## Pole – DNA polymerase epsilon catalytic subunit, Rattus norvegicus

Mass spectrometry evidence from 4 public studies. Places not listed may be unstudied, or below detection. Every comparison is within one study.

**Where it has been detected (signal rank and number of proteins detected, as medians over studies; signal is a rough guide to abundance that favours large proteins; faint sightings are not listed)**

* heart primordium — no. 1500 of 7200 (1 study)
* primitive heart tube — no. 2000 of 7100 (1 study)
* INS-1E cells — no. 2600 of 10000 (1 study)
* thymus — no. 2400 of 3800 (1 study)

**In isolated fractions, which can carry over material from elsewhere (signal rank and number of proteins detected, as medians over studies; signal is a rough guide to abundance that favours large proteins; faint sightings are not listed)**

* INS-1E cells, nucleus — no. 1600 of 9300 (1 study)
* INS-1E cells, membranes — no. 1700 of 9300 (1 study)

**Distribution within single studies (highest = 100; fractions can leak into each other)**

* fractions of INS-1E cells: nucleus 100, membranes 73, whole 40, cytoplasm 29

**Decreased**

* 1 day of differentiation vs undifferentiated myoblasts — membrane-enriched fraction of rat L6 myoblast cell line differentiated into myotubes — 1.3-fold (n=3)
* 3 days of differentiation vs undifferentiated myoblasts — membrane-enriched fraction of rat L6 myoblast cell line differentiated into myotubes — 1.6-fold (n=3)
* 7-day myotubes vs undifferentiated myoblasts — membrane-enriched fraction of rat L6 myoblast cell line differentiated into myotubes — 1.7-fold (n=3)

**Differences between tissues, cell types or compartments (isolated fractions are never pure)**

* cytoplasm vs total lysate — Rattus norvegicus INS-1E cells — 1.8-fold lower (n=3)
* nucleus vs total lysate — Rattus norvegicus INS-1E cells — 2.3-fold higher (n=3)